Small polar metabolites in mouse spleen after sham surgery (negative-mode LC-MS)

Mice underwent sham abdominal surgery with saline and antibiotic, and were gavaged with drinking water at 6 and 18 hours. After 24 hours they were perfused with cold PBS and the spleen was removed. Semi-polar metabolites were extracted and measured by reversed-phase LC-MS in negative ion mode.

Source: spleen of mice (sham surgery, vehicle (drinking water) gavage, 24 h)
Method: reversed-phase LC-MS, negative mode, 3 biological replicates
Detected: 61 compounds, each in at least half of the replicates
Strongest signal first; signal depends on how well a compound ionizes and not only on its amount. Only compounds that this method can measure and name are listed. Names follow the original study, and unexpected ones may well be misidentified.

Taurine
Lactic acid
Thymidine
Glutamic acid or N-Methylaspartic acid
Uridine
Asparagine
Aspartic acid
Glutathione
Xanthine
Tyrosylalanine
Deoxyinosine
N-Acetylmethionine
Glucose 6-phosphate
cis-Aconitic acid
Leucylalanine
Glutamine
Pantothenic acid
Glycylleucine
Xanthosine
Threonine or Homoserine
Malic acid
Alanyltyrosine
Guanosine
Galactonic acid or Gluconic acid
N-Acetylgalactosamine 4-sulfate
Hexose
dCMP
7-Methylguanosine
TMP
Isocitric acid
Glutathione disulfide
Uric acid
Tyrosine
Orotidine
N-Acetylaspartic acid
Threonic acid
Uracil
2-Aminobutyric acid or N,N-Dimethylglycine
Ribulose 5-phosphate
Deoxycytidine
N-Acetylneuraminic acid
Glucuronic acid
Deoxyuridine
4-Methyl-2-oxovaleric acid
Glycine
N-Acetylalanine
Succinic acid
Pentose
2-Hydroxybutyric acid or 3-Hydroxybutyric acid
Glyceric acid
Mucic acid
Pyruvic acid
UDP-galactose
Itaconic acid
Allantoin
2-Aminoadipic acid
Ethylmalonic acid or Glutaric acid
Glycylvaline
2-Oxoglutaric acid
UMP
Fumaric acid

Taurine and lactic acid lead the list, followed by thymidine, glutamate, uridine, asparagine, aspartate and glutathione. Some features share a mass with other compounds and are reported as alternatives.